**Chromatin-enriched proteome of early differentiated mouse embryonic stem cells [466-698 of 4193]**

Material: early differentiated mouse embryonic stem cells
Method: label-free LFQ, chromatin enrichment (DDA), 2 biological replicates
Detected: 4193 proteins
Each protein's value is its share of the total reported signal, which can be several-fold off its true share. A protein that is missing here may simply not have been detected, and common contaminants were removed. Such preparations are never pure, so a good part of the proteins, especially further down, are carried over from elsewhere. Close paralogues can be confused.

| rank | symbol | protein name | amount (%) | annotated in |
| --- | --- | --- | --- | --- |
| 466 | Snrnp40 | U5 small nuclear ribonucleoprotein 40 kDa protein | 0.036 | nucleus |
| 467 | Zmym4 | Zinc finger MYM-type protein 4 | 0.035 |  |
| 468 | Pdia3 | Protein disulfide-isomerase A3 | 0.035 | endoplasmic reticulum and melanosome |
| 469 | Svil | Supervillin | 0.035 | cell membrane and cytoplasm |
| 470 | Srsf10 | Serine/arginine-rich splicing factor 10 | 0.035 | nucleus |
| 471 | Crnkl1 | Crooked neck-like protein 1 | 0.035 | nucleus |
| 472 | Rfc3 | Replication factor C subunit 3 | 0.035 | nucleus |
| 473 | Asns | Asparagine synthetase [glutamine-hydrolyzing] | 0.035 |  |
| 474 | Atp2a2 | Sarcoplasmic/endoplasmic reticulum calcium ATPase 2 | 0.035 | endoplasmic reticulum and sarcoplasmic reticulum membrane |
| 475 | Zc3h14 | Zinc finger CCCH domain-containing protein 14 | 0.035 | nucleus |
| 476 | Atp5f1a | ATP synthase F(1) complex subunit alpha, mitochondrial | 0.035 | mitochondrion and cell membrane |
| 477 | Wdr3 | WD repeat-containing protein 3 | 0.035 | nucleus and nucleolus |
| 478 | Rps9 | Small ribosomal subunit protein uS4 | 0.034 | cytoplasm and nucleus |
| 479 | Nme2 | Nucleoside diphosphate kinase B | 0.034 | cytoplasm and cell projection |
| 480 | Nol10 | Nucleolar protein 10 | 0.034 | nucleus and nucleolus |
| 481 | Nid1 | Nidogen-1 | 0.034 | secreted and extracellular space |
| 482 | Nipbl | Nipped-B-like protein | 0.034 | nucleus and chromosome |
| 483 | Plaa | Phospholipase A-2-activating protein | 0.034 | nucleus and cytoplasm |
| 484 | Smarce1 | SWI/SNF-related matrix-associated actin-dependent regulator of chromatin subfamily E member 1 | 0.034 | nucleus |
| 485 | Ctr9 | RNA polymerase-associated protein CTR9 homolog | 0.034 | nucleus |
| 486 | Rbm34 | RNA-binding protein 34 | 0.034 | nucleus and nucleolus |
| 487 | Brd2 | Bromodomain-containing protein 2 | 0.034 | nucleus and chromosome |
| 488 | Cstf3 | Cleavage stimulation factor subunit 3 | 0.034 | nucleus |
| 489 | Gtf3c1 | General transcription factor 3C polypeptide 1 | 0.034 | nucleus |
| 490 | Cnn3 | Calponin-3 | 0.034 |  |
| 491 | Xab2 | Pre-mRNA-splicing factor SYF1 | 0.033 | nucleus |
| 492 | Ctcf | Transcriptional repressor CTCF | 0.033 | nucleus and nucleoplasm |
| 493 | Usp5 | Ubiquitin carboxyl-terminal hydrolase 5 | 0.033 | cytoplasm and stress granule |
| 494 | Mga | MAX gene-associated protein | 0.033 | nucleus |
| 495 | Dazap1 | DAZ-associated protein 1 | 0.033 | cytoplasm and nucleus |
| 496 | Rpl15 | Large ribosomal subunit protein eL15 | 0.033 | cytoplasm |
| 497 | Golgb1 | Golgin B1 | 0.033 |  |
| 498 | Nup85 | Nuclear pore complex protein Nup85 | 0.033 | nucleus and nuclear pore complex |
| 499 | Dnttip2 | Deoxynucleotidyltransferase terminal-interacting protein 2 | 0.033 | nucleus and nucleolus |
| 500 | Ctnnbl1 | Beta-catenin-like protein 1 | 0.033 | nucleus |
| 501 | Tasor | Protein TASOR | 0.033 | nucleus and chromosome |
| 502 | Kif20a | Kinesin-like protein KIF20A | 0.033 | Golgi and cytoplasm |
| 503 | Dpf2 | Zinc finger protein ubi-d4 | 0.033 | nucleus and cytoplasm |
| 504 | Anxa2 | Annexin A2 | 0.033 | secreted and extracellular space |
| 505 | Rpl23a | Large ribosomal subunit protein uL23 | 0.033 | cytoplasm and nucleus |
| 506 | Chd8 | Chromodomain-helicase-DNA-binding protein 8 | 0.033 | nucleus |
| 507 | Ap2a2 | AP-2 complex subunit alpha-2 | 0.033 | cell membrane and membrane |
| 508 | Pabpn1 | Polyadenylate-binding protein 2 | 0.032 | cytoplasm and nucleus |
| 509 | Hmgn2 | Non-histone chromosomal protein HMG-17 | 0.032 | nucleus and cytoplasm |
| 510 | Spon1 | Spondin-1 | 0.032 | secreted and extracellular space |
| 511 | Dnajc7 | DnaJ homolog subfamily C member 7 | 0.032 | cytoplasm and nucleus |
| 512 | Trim33 | E3 ubiquitin-protein ligase TRIM33 | 0.032 | nucleus |
| 513 | Cpsf1 | Cleavage and polyadenylation specificity factor subunit 1 | 0.032 | nucleus and nucleoplasm |
| 514 | Syne2 | Nesprin-2 | 0.032 | nucleus and sarcoplasmic reticulum membrane |
| 515 | Snrpd1 | Small nuclear ribonucleoprotein Sm D1 | 0.032 | cytoplasm and cytosol |
| 516 | Nol6 | Nucleolar protein 6 | 0.032 | nucleus and nucleolus |
| 517 | Ap2b1 | AP-2 complex subunit beta | 0.032 | cell membrane and membrane |
| 518 | Bod1l | Biorientation of chromosomes in cell division protein 1-like 1 | 0.032 | chromosome |
| 519 | Mad1l1 | Mitotic spindle assembly checkpoint protein MAD1 | 0.032 | nucleus and chromosome |
| 520 | Xrcc5 | X-ray repair cross-complementing protein 5 | 0.032 | nucleus and nucleolus |
| 521 | Hmgcs1 | Hydroxymethylglutaryl-CoA synthase, cytoplasmic | 0.032 | cytoplasm |
| 522 | Gdi2 | Rab GDP dissociation inhibitor beta | 0.032 | cytoplasm and membrane |
| 523 | Ncbp1 | Nuclear cap-binding protein subunit 1 | 0.032 | nucleus and cytoplasm |
| 524 | Polr1a | DNA-directed RNA polymerase I subunit RPA1 | 0.032 | nucleus and nucleolus |
| 525 | Hdgfl2 | Hepatoma-derived growth factor-related protein 2 | 0.032 | cytoplasm and nucleus |
| 526 | Nup188 | Nucleoporin NUP188 | 0.032 | nucleus and nuclear pore complex |
| 527 | Eif2s2 | Eukaryotic translation initiation factor 2 subunit 2 | 0.032 | cytoplasm and cytosol |
| 528 | Dcn | Decorin | 0.032 | secreted and extracellular space |
| 529 | Nol9 | Polynucleotide 5'-hydroxyl-kinase NOL9 | 0.032 | nucleus and nucleolus |
| 530 | Eed | Polycomb protein EED | 0.031 | nucleus and chromosome |
| 531 | Gstp1 | Glutathione S-transferase P 1 | 0.031 | cytoplasm and mitochondrion |
| 532 | Incenp | Inner centromere protein | 0.031 | chromosome and centromere |
| 533 | Ddx56 | Probable ATP-dependent RNA helicase DDX56 | 0.031 | nucleus and nucleolus |
| 534 | Ogt | UDP-N-acetylglucosamine--peptide N-acetylglucosaminyltransferase 110 kDa subunit | 0.031 | cytoplasm and nucleus |
| 535 | Ctc1 | CST complex subunit CTC1 | 0.031 | nucleus and chromosome |
| 536 | Hmgn5 | High mobility group nucleosome-binding domain-containing protein 5 | 0.031 | nucleus |
| 537 | Zc3h11a | Zinc finger CCCH domain-containing protein 11A | 0.031 | nucleus |
| 538 | Aqr | RNA helicase aquarius | 0.031 | nucleus and nucleoplasm |
| 539 | Glyr1 | Cytokine-like nuclear factor N-PAC | 0.031 | nucleus and chromosome |
| 540 | Chd3 | Chromodomain helicase DNA binding protein 3 | 0.031 |  |
| 541 | Ppwd1 | Peptidylprolyl isomerase domain and WD repeat-containing protein 1 | 0.031 | nucleus |
| 542 | Prpf38a | Pre-mRNA-splicing factor 38A | 0.031 | nucleus |
| 543 | Huwe1 | E3 ubiquitin-protein ligase HUWE1 | 0.031 | cytoplasm and nucleus |
| 544 | Rpl18 | Large ribosomal subunit protein eL18 | 0.031 | cytoplasm and cytosol |
| 545 | Ppp1r10 | Serine/threonine-protein phosphatase 1 regulatory subunit 10 | 0.03 | nucleus and chromosome |
| 546 | Kdm3b | Lysine-specific demethylase 3B | 0.03 | nucleus |
| 547 | Ntn1 | Netrin-1 | 0.03 | secreted and cytoplasm |
| 548 | Wdr33 | pre-mRNA 3' end processing protein WDR33 | 0.03 | nucleus |
| 549 | Gnl2 | Nucleolar GTP-binding protein 2 | 0.03 | nucleus and nucleolus |
| 550 | Sap18 | Histone deacetylase complex subunit SAP18 | 0.03 | nucleus and cytoplasm |
| 551 | Rbm19 | Probable RNA-binding protein 19 | 0.03 | nucleus and nucleolus |
| 552 | Actn1 | F-actin cross-linking protein | 0.03 |  |
| 553 | Rbm27 | RNA-binding protein 27 | 0.03 | cytoplasm and nucleus |
| 554 | Lta4h | Leukotriene A-4 hydrolase | 0.03 | cytoplasm |
| 555 | Usp39 | Ubiquitin carboxyl-terminal hydrolase 39 | 0.03 | nucleus |
| 556 | Pogz | Pogo transposable element with ZNF domain | 0.03 | nucleus and chromosome |
| 557 | Mdk | Midkine | 0.03 | secreted |
| 558 | Rnf40 | E3 ubiquitin-protein ligase BRE1B | 0.03 | nucleus |
| 559 | Utp18 | U3 small nucleolar RNA-associated protein 18 homolog | 0.029 | nucleus and nucleolus |
| 560 | Xrcc1 | DNA repair protein XRCC1 | 0.029 | nucleus and chromosome |
| 561 | Urb1 | Nucleolar pre-ribosomal-associated protein 1 | 0.029 | nucleus and nucleolus |
| 562 | Ckap4 | Cytoskeleton-associated protein 4 | 0.029 | endoplasmic reticulum and cell membrane |
| 563 | Fen1 | Flap endonuclease 1 | 0.029 | nucleus and nucleolus |
| 564 | Npm3 | Nucleoplasmin-3 | 0.029 | nucleus and nucleolus |
| 565 | Tfip11 | Tuftelin-interacting protein 11 | 0.029 | cytoplasm and nucleus |
| 566 | Rbm12 | RNA-binding protein 12 | 0.029 | nucleus |
| 567 | Irf2bpl | Probable E3 ubiquitin-protein ligase IRF2BPL | 0.029 | nucleus |
| 568 | Bms1 | BMS1 homolog, ribosome assembly protein (Yeast) | 0.029 |  |
| 569 | Nup35 | Nucleoporin NUP35 | 0.029 | nucleus and nuclear pore complex |
| 570 | Snrpa1 | U2 small nuclear ribonucleoprotein A' | 0.029 | nucleus |
| 571 | Suz12 | Polycomb protein Suz12 | 0.029 | nucleus and chromosome |
| 572 | Wdr12 | Ribosome biogenesis protein WDR12 | 0.029 | nucleus and nucleolus |
| 573 | Ttn | Titin | 0.029 | cytoplasm and nucleus |
| 574 | Edc4 | Enhancer of mRNA-decapping protein 4 | 0.028 | cytoplasm and p-body |
| 575 | Hnrnph2 | Heterogeneous nuclear ribonucleoprotein H2 | 0.028 | nucleus and nucleoplasm |
| 576 | Pola1 | DNA polymerase alpha catalytic subunit | 0.028 | nucleus and cytoplasm |
| 577 | Ngdn | Neuroguidin | 0.028 | nucleus and nucleolus |
| 578 | Fscn1 | Fascin | 0.028 | cytoplasm and cytosol |
| 579 | Cdk1 | Cyclin-dependent kinase 1 | 0.028 | nucleus and cytoplasm |
| 580 | Sltm | SAFB-like transcription modulator | 0.028 | nucleus |
| 581 | Rack1 | Small ribosomal subunit protein RACK1 | 0.028 | cell membrane and cytoplasm |
| 582 | Celf1 | CUGBP Elav-like family member 1 | 0.028 | nucleus and cytoplasm |
| 583 | Ddx50 | ATP-dependent RNA helicase DDX50 | 0.028 | nucleus and nucleolus |
| 584 | Ubr5 | E3 ubiquitin-protein ligase UBR5 | 0.028 | nucleus and cytoplasm |
| 585 | Rrp9 | U3 small nucleolar RNA-interacting protein 2 | 0.028 | nucleus and nucleolus |
| 586 | Sun1 | SUN domain-containing protein 1 | 0.028 | nucleus and cytoplasmic vesicle |
| 587 | Cpsf2 | Cleavage and polyadenylation specificity factor subunit 2 | 0.028 | nucleus |
| 588 | Rfc1 | Replication factor C subunit 1 | 0.028 | nucleus |
| 589 | Eef1g | Elongation factor 1-gamma | 0.028 |  |
| 590 | Rps11 | Small ribosomal subunit protein uS17 | 0.028 | cytoplasm and nucleus |
| 591 | Taldo1 | Transaldolase | 0.028 | nucleus and cytoplasm |
| 592 | Atxn10 | Ataxin-10 | 0.027 | cytoplasm and perinuclear region |
| 593 | Krr1 | KRR1 small subunit processome component homolog | 0.027 | nucleus and nucleolus |
| 594 | Mfap1 | Microfibrillar-associated protein 1 | 0.027 |  |
| 595 | Baz2a | Bromodomain adjacent to zinc finger domain protein 2A | 0.027 | nucleus and nucleolus |
| 596 | Cdk12 | Cyclin-dependent kinase 12 | 0.027 | nucleus |
| 597 | Galk1 | Galactokinase | 0.027 |  |
| 598 | Xrcc6 | X-ray repair cross-complementing protein 6 | 0.027 | nucleus and chromosome |
| 599 | Rpl23 | Large ribosomal subunit protein uL14 | 0.027 | cytoplasm |
| 600 | Ehmt1 | Histone-lysine N-methyltransferase EHMT1 | 0.027 | nucleus and chromosome |
| 601 | Spag7 | Sperm-associated antigen 7 | 0.027 | nucleus |
| 602 | Hnrnpdl | Heterogeneous nuclear ribonucleoprotein D-like | 0.027 |  |
| 603 | Ncoa5 | Nuclear receptor coactivator 5 | 0.027 | nucleus |
| 604 | Crebbp | Histone lysine acetyltransferase CREBBP | 0.027 | cytoplasm and nucleus |
| 605 | Dpysl2 | Dihydropyrimidinase-related protein 2 | 0.027 | cytoplasm and cytosol |
| 606 | Prdx2 | Peroxiredoxin-2 | 0.027 | cytoplasm |
| 607 | Champ1 | Chromosome alignment-maintaining phosphoprotein 1 | 0.027 | nucleus and chromosome |
| 608 | Zranb2 | Zinc finger Ran-binding domain-containing protein 2 | 0.027 | nucleus |
| 609 | Nr2f2 | COUP transcription factor 2 | 0.027 | nucleus |
| 610 | Psmd2 | 26S proteasome non-ATPase regulatory subunit 2 | 0.027 |  |
| 611 | Dnmt3l | DNA (cytosine-5)-methyltransferase 3-like | 0.027 | nucleus |
| 612 | Utp15 | U3 small nucleolar RNA-associated protein 15 homolog | 0.027 | nucleus and nucleolus |
| 613 | Ipo7 | Importin-7 | 0.027 | cytoplasm and nucleus |
| 614 | Bysl | Bystin | 0.026 | cytoplasm and nucleus |
| 615 | Rbp1 | Retinol-binding protein 1 | 0.026 | cytoplasm and lipid droplet |
| 616 | Gtf2e1 | General transcription factor IIE subunit 1 | 0.026 | nucleus |
| 617 | Rrs1 | Ribosome biogenesis regulatory protein homolog | 0.026 | nucleus and nucleolus |
| 618 | Kdm5b | Lysine-specific demethylase 5B | 0.026 | nucleus |
| 619 | Dnaja2 | DnaJ homolog subfamily A member 2 | 0.026 | membrane |
| 620 | Nup54 | Nuclear pore complex protein Nup54 | 0.026 | nucleus and nuclear pore complex |
| 621 | Rps6 | Small ribosomal subunit protein eS6 | 0.026 | cytoplasm and nucleus |
| 622 | Glrx3 | Glutaredoxin-3 | 0.026 | cytoplasm and cytosol |
| 623 | Psmd5 | 26S proteasome non-ATPase regulatory subunit 5 | 0.026 |  |
| 624 | Rbm15 | RNA-binding protein 15 | 0.026 | nucleus and nucleoplasm |
| 625 | Cacybp | Calcyclin-binding protein | 0.026 | nucleus and cytoplasm |
| 626 | Ddx10 | Probable ATP-dependent RNA helicase DDX10 | 0.026 | cytoplasm and nucleus |
| 627 | Sumo1 | Small ubiquitin-related modifier 1 | 0.026 | nucleus and cytoplasm |
| 628 | Pwp2 | Periodic tryptophan protein 2 homolog | 0.026 | nucleus and nucleolus |
| 629 | Anp32e | Acidic leucine-rich nuclear phosphoprotein 32 family member E | 0.026 | cytoplasm and nucleus |
| 630 | Cpsf3 | Cleavage and polyadenylation specificity factor subunit 3 | 0.026 | nucleus |
| 631 | Gtf2b | Transcription initiation factor IIB | 0.026 | nucleus and chromosome |
| 632 | Tpm3 | Tropomyosin alpha-3 chain | 0.025 | cytoplasm and cytoskeleton |
| 633 | Ncapg | Non-SMC condensin I complex, subunit G | 0.025 |  |
| 634 | Phf3 | PHD finger protein 3 | 0.025 |  |
| 635 | Zmym2 | Zinc finger MYM-type protein 2 | 0.025 | nucleus |
| 636 | Ahsa1 | Activator of 90 kDa heat shock protein ATPase homolog 1 | 0.025 | cytoplasm and cytosol |
| 637 | Snd1 | Staphylococcal nuclease domain-containing protein 1 | 0.025 | cytoplasm and nucleus |
| 638 | Phgdh | D-3-phosphoglycerate dehydrogenase | 0.025 |  |
| 639 | Ints1 | Integrator complex subunit 1 | 0.025 | nucleus |
| 640 | Ppan | Suppressor of SWI4 1 homolog | 0.025 | nucleus and nucleolus |
| 641 | Eif2s3x | Eukaryotic translation initiation factor 2 subunit 3, X-linked | 0.025 | cytoplasm and cytosol |
| 642 | Tra2a | Transformer-2 protein homolog alpha | 0.025 | nucleus |
| 643 | Rtf1 | RNA polymerase-associated protein RTF1 homolog | 0.025 | nucleus and nucleoplasm |
| 644 | Wdr75 | WD repeat-containing protein 75 | 0.025 | nucleus and nucleolus |
| 645 | Nup88 | Nuclear pore complex protein Nup88 | 0.025 | nucleus and nuclear pore complex |
| 646 | Jade1 | Protein Jade-1 | 0.025 | nucleus and chromosome |
| 647 | Zmynd8 | Zinc finger, MYND-type containing 8 | 0.025 |  |
| 648 | Copa | Coatomer subunit alpha | 0.025 | cytoplasm and Golgi |
| 649 | Dhx38 | Pre-mRNA-splicing factor ATP-dependent RNA helicase PRP16 | 0.025 |  |
| 650 | Orc1 | Origin recognition complex subunit 1 | 0.025 | nucleus |
| 651 | Zc3hc1 | Zinc finger C3HC-type protein 1 | 0.025 | nucleus |
| 652 | Col3a1 | Collagen alpha-1(III) chain | 0.025 | secreted and extracellular space |
| 653 | Qki | KH domain-containing RNA-binding protein QKI | 0.024 | cytoplasm and nucleus |
| 654 | Stag2 | Cohesin subunit SA-2 | 0.024 | nucleus and chromosome |
| 655 | Mphosph10 | U3 small nucleolar ribonucleoprotein protein MPP10 | 0.024 | nucleus and nucleolus |
| 656 | Gart | Trifunctional purine biosynthetic protein adenosine-3 | 0.024 |  |
| 657 | Rps3 | Small ribosomal subunit protein uS3 | 0.024 | cytoplasm and nucleus |
| 658 | Ppid | Peptidyl-prolyl cis-trans isomerase D | 0.024 | cytoplasm and nucleus |
| 659 | Rpn1 | Dolichyl-diphosphooligosaccharide--protein glycosyltransferase subunit 1 | 0.024 | endoplasmic reticulum |
| 660 | Ctnnb1 | Catenin beta-1 | 0.024 | cytoplasm and nucleus |
| 661 | Tet1 | Methylcytosine dioxygenase TET1 | 0.024 | nucleus and chromosome |
| 662 | Irf2bp2 | Interferon regulatory factor 2-binding protein 2 | 0.024 | cytoplasm and nucleus |
| 663 | Timeless | Protein timeless homolog | 0.024 | nucleus and chromosome |
| 664 | Slc25a5 | ADP/ATP translocase 2 | 0.024 | mitochondrion and membrane |
| 665 | Pabpc1 | Polyadenylate-binding protein 1 | 0.024 | cytoplasm and stress granule |
| 666 | Cstf2t | Cleavage stimulation factor subunit 2 tau variant | 0.024 | nucleus |
| 667 | Mta3 | Metastasis-associated protein MTA3 | 0.024 | nucleus and cytoplasm |
| 668 | Myl12a | Myosin, light chain 12A, regulatory, non-sarcomeric | 0.024 |  |
| 669 | Nid2 | Nidogen-2 | 0.024 | secreted and extracellular space |
| 670 | Rrp1 | Ribosomal RNA processing protein 1 homolog A | 0.024 | nucleus and nucleolus |
| 671 | Eif3a | Eukaryotic translation initiation factor 3 subunit A | 0.024 | cytoplasm and cytoskeleton |
| 672 | Ptma | Prothymosin alpha | 0.024 | nucleus |
| 673 | Znf326 | DBIRD complex subunit ZNF326 | 0.024 | nucleus |
| 674 | Ppig | Peptidyl-prolyl cis-trans isomerase G | 0.024 | nucleus |
| 675 | Chtop | Chromatin target of PRMT1 protein | 0.024 | nucleus and nucleolus |
| 676 | Pop1 | Processing of precursor 1, ribonuclease P/MRP family, (S. cerevisiae) | 0.024 |  |
| 677 | Surf6 | Surfeit locus protein 6 | 0.024 | nucleus and nucleoplasm |
| 678 | Prdx4 | Peroxiredoxin-4 | 0.024 | cytoplasm and endoplasmic reticulum |
| 679 | Septin11 | Septin-11 | 0.024 | cytoplasm and cytoskeleton |
| 680 | Jarid2 | Protein Jumonji | 0.024 | nucleus |
| 681 | Fanci | Fanconi anemia group I protein homolog | 0.024 | nucleus and cytoplasm |
| 682 | Nsfl1c | NSFL1 cofactor p47 | 0.024 | nucleus and Golgi |
| 683 | Rfc2 | Replication factor C subunit 2 | 0.024 | nucleus |
| 684 | Psmc5 | 26S proteasome regulatory subunit 8 | 0.024 | cytoplasm and nucleus |
| 685 | Rpl27a | Large ribosomal subunit protein uL15 | 0.024 | cytoplasm |
| 686 | Scaf11 | SR-related CTD-associated factor 11 | 0.024 |  |
| 687 | Gcn1 | Stalled ribosome sensor GCN1 | 0.024 | cytoplasm |
| 688 | H1f10 | H1 histone family, member X | 0.023 |  |
| 689 | Pfas | Phosphoribosylformylglycinamidine synthase | 0.023 | cytoplasm |
| 690 | Kif23 | Kinesin-like protein KIF23 | 0.023 | nucleus and cytoplasm |
| 691 | Wdr82 | WD repeat-containing protein 82 | 0.023 | nucleus and chromosome |
| 692 | Tjp2 | Tight junction protein 2 | 0.023 | cell junction and adherens junction |
| 693 | Nosip | Nitric oxide synthase-interacting protein | 0.023 | cytoplasm and nucleus |
| 694 | Capzb | F-actin-capping protein subunit beta | 0.023 | cytoplasm and cytoskeleton |
| 695 | Hmga1 | High mobility group protein HMG-I/HMG-Y | 0.023 | nucleus and chromosome |
| 696 | Csnk2a1 | Casein kinase II subunit alpha | 0.023 | nucleus |
| 697 | Ddx47 | Probable ATP-dependent RNA helicase DDX47 | 0.023 | nucleus and nucleolus |
| 698 | Atp5f1b | ATP synthase F(1) complex catalytic subunit beta, mitochondrial | 0.023 | mitochondrion |